Streptomyces coelicolor atpH – ATP synthase subunit delta

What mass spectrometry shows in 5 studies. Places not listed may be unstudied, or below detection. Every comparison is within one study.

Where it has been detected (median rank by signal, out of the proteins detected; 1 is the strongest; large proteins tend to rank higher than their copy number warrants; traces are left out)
• cultured cells: rank 99 of 1900 (4 studies, 45 to 120)

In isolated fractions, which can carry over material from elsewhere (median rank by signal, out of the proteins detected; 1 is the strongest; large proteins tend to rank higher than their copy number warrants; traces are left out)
• cultured cells, 70S ribosome fraction: rank 81 of 390 (1 study)

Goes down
• Streptomyces coelicolor colonies grown on SFM agar | strain 2H1A vs wild type | 1.8-fold (n=3)
• Streptomyces coelicolor colonies grown on SFM agar | strain 8H1B vs wild type | 1.9-fold (n=3)
• Streptomyces coelicolor colonies grown on SFM agar | strain 9H1B vs wild type | 1.8-fold (n=3)
• 70S ribosome fractions from wild-type Streptomyces coelicolor A3(2) cells | tetracycline (0.25 µg/ml, 2 h) vs untreated, in wild type | 1.7-fold (n=4)
• Streptomyces coelicolor A3(2) scbA deletion strains grown on solid 79NG medium | atrA overexpression vs empty vector, both in scbA deletion strain, 27 h | 1.5-fold (n=3)